Mcam Cell surface glycoprotein MUC18 in Rattus norvegicus

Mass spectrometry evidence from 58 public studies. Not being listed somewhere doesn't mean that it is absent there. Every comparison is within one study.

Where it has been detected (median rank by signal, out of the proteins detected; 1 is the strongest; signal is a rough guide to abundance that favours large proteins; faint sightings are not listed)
• lung: #460 of 5100 (3 studies, 350 to 630)
• cultured neuronal cells: #620 of 6300 (1 study)
• cardiac fibroblasts: #510 of 2800 (1 study)
• cardiomyocytes: #630 of 3500 (4 studies, 610 to 710)
• Sertoli cells: #710 of 4400 (1 study)
• biotube graft: #470 of 1600 (1 study)
• atrial cardiomyocytes: #900 of 4400 (1 study)
• R28 cells: #1100 of 4200 (1 study)
• glomerulus: #1300 of 6200 (1 study)
• urine: #760 of 1900 (1 study)
• cardiomyocyte-neuron co-culture: #900 of 2500 (1 study)
• spinal cord: #1400 of 5500 (4 studies, 820 to 2100)
• colon: #780 of 1800 (1 study)
• heart ventricle: #950 of 2100 (1 study)
• skeletal muscle: #1300 of 3400 (1 study)
• prostate: #1400 of 3900 (1 study)
• lateral septum: #1400 of 3800 (1 study)
• left ventricle: #1700 of 5400 (1 study)
• right atrium: #1800 of 5700 (1 study)
• primitive heart tube: #2100 of 7100 (1 study)
• heart left ventricle: #1400 of 3300 (3 studies, 910 to 1800)
• right ventricle: #1800 of 5300 (1 study)
• kidney: #2000 of 6200 (4 studies, 1500 to 3500)
• left atrium: #1900 of 5600 (1 study)
• astrocytes: #1600 of 3700 (1 study)
• heart: #1800 of 4200 (9 studies, middle half 1000 to 1900)
• neurointermediate lobe of pituitary: #2500 of 7400 (2 studies, 2000 to 2900)
• PC12 cells: #1800 of 3700 (2 studies, 1200 to 2400)
• trigeminal ganglion: #2100 of 4800 (1 study)
• spermatids: #2100 of 4200 (1 study)
• frontal cortex: #2600 of 6700 (1 study)
• brain: #2000 of 3500 (5 studies, 1600 to 3900)
• bone marrow mesenchymal stromal cells: #2900 of 7300 (1 study)
• spermatocytes: #2300 of 4300 (1 study)
• submandibular gland: #2400 of 4700 (1 study)
• kidney tubules: #2800 of 5900 (1 study)
• testis: #2400 of 4200 (2 studies, 1800 to 3100)
• hippocampus: #3100 of 6800 (4 studies, 2100 to 4000)
• medial prefrontal cortex: #2900 of 4500 (1 study)
• liver: #3900 of 5900 (2 studies, 3000 to 4700)
• heart primordium: #4700 of 7200 (1 study)

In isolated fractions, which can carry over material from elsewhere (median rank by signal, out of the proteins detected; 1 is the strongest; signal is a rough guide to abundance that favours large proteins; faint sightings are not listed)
• cultured neuronal cells, culture medium: #52 of 2900 (1 study)
• PC12 cells, culture medium: #180 of 1600 (2 studies, 110 to 260)
• cardiomyocytes, membranes and myofilaments: #220 of 1500 (1 study)

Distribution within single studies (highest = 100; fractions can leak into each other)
• lung 100, heart 21, skeletal muscle 10, kidney 9, down to liver 2
• lung 100, skeletal muscle 27, kidney 13, testis 9
• microvascular fragment spheroids 100, angiotumoroids 8

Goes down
• angiotumoroid (tumor cells plus microvascular fragments) vs microvascular fragment spheroid, in angiotumoroids of primary rat breast tumor cells co-cultured with adipose-derived microvascular fragments in low-attachment culture vs spheroids of rat adipose-derived microvascular fragments grown in low-attachment culture: 10× (n=4)

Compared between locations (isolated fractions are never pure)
• kidney vs lung, in Rattus norvegicus: 9.9× lower (n=8, technical repeats)
• tubules vs glomeruli, after ex vivo perifusion, in Rattus norvegicus: 4.4× lower (n=3)
• lung vs kidney, in Rattus norvegicus: 7.3× higher (n=4)
• leg muscle vs kidney, in Rattus norvegicus: 2.3× higher (n=4)